Title: VWA5B2 (von Willebrand factor A domain-containing protein 5B2) in Homo sapiens

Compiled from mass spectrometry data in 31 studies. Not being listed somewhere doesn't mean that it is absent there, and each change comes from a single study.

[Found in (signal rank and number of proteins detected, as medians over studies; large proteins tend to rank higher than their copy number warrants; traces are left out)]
- pancreatic islets — #550 of 5200 (2 studies, 450 to 650)
- pancreatic neuroendocrine neoplasm — #870 of 7000 (1 study)
- pancreatic β-like cell spheroids — #550 of 2400 (1 study)
- adrenal medulla — #810 of 2400 (1 study)
- stem cell-derived islets — #1400 of 4700 (1 study)
- paraganglioma — #1600 of 3500 (1 study)
- MKL-1 cells (Homo sapiens with Merkel cell polyomavirus) — #1700 of 3900 (1 study)
- WaGa cells (Homo sapiens with Merkel cell polyomavirus) — #2000 of 4200 (1 study)
- KYSE-270 cells — #2900 of 8300 (1 study)
- COR-L24 cells — #2900 of 8500 (1 study)
- 22Rv1 cells — #2300 of 4900 (3 studies, 1400 to 3100)
- glioblastoma cells — #3200 of 8700 (2 studies, 1500 to 5000)
- Merkel cell carcinoma xenograft tumor (Homo sapiens with Mus musculus) — #3700 of 11000 (1 study)
- TT cells — #3500 of 8100 (1 study)
- PeTa cells — #2400 of 3700 (1 study)
- adrenal gland — #3600 of 6900 (2 studies, 3600 to 3700)
- VCaP cells — #4300 of 7100 (1 study)
- sperm — #4500 of 6800 (2 studies, 3400 to 5600)

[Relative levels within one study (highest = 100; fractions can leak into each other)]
- HCC1419 cells 100, HCC1143 cells 92, T47D cells 26, HCC38 cells 25, down to MDA-MB-157 cells 13
- COG-LL-355h cells 100, COG-LL-402h cells 55, MHH-CALL-4 cells 52, REH cells 28, down to P12-ICHIKAWA cells 6
- COR-L24 cells 100, KYSE-270 cells 98, TT cells 75

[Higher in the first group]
- H9 human embryonic stem cells differentiating into induced neurons by NGN2 induction; day 1 vs day 0 of neuronal differentiation: 3.1-fold (n=2)
- H9 human embryonic stem cells differentiating into induced neurons by NGN2 induction; day 2 vs day 0 of neuronal differentiation: 5.4-fold (n=2)
- H9 human embryonic stem cells differentiating into induced neurons by NGN2 induction; day 4 vs day 0 of neuronal differentiation: 2.3-fold (n=2)
- H9 human embryonic stem cells differentiating into induced neurons by NGN2 induction; day 6 vs day 0 of neuronal differentiation: 1.6-fold (n=2); this study has 3 more such comparisons
- human iPSC-derived cells carrying doxycycline-inducible NGN2, cultured feeder-free; day 7 of neuronal induction vs undifferentiated iPSCs: quantified only in Day 7 neurons (n=3)
- human iPSC-derived cells carrying doxycycline-inducible NGN2, cultured feeder-free; day 14 of neuronal induction vs undifferentiated iPSCs: quantified only in Day 14 neurons (n=3)
- human LNCaP prostate cancer cells vs human RWPE-1 benign prostate epithelial cells; LNCaP prostate cancer cells vs benign RWPE-1 cells, both in MEM: 1.9-fold (n=3)
- early-stage non-small cell lung cancer tumours; large cell neuroendocrine carcinoma vs adenocarcinoma: 3.8-fold (n=10)
- human WaGa Merkel cell carcinoma cells; TA shRNA knockdown vs no knockdown, both with doxycycline for 9 days: 1.5-fold (n=3)

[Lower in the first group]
- adrenal gland tissue from children; adrenocortical tumour vs normal adrenal tissue: 1.7-fold (n=32)
- colon tissue from colorectal cancer patients; colorectal cancer tumor vs adjacent normal tissue: 2.9-fold (n=45)
- human HCT116 colorectal cancer cells; BRG1 knockout after 8 months vs early time point: 1.7-fold (n=2)
- human HCT-116 colon cancer cells; CB039 (24 h) vs DMSO: 2-fold (n=4)
- human H9 embryonic stem cell-derived induced neurons at day 12 of differentiation; FAM134C-GFP rescue vs double knockout without rescue: 1.3-fold (n=3)

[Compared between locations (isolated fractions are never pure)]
- Homo sapiens; islets vs exocrine tissue, non-pregnant: 16-fold higher (n=6)
- Homo sapiens; PC3 vs 22RV1 cells, both vehicle controls in full medium: quantified only in 22RV1 control (n=2)
- Homo sapiens; tumor cell compartment vs stroma compartment, primary tumor: 9.2-fold higher (n=12)

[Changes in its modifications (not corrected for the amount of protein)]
- S1146 phosphorylation (Q8N398): human pancreatic islets from an organ donor; GLP-1 (100 nM) vs buffer with 10 mM glucose: 4.3-fold higher (n=4)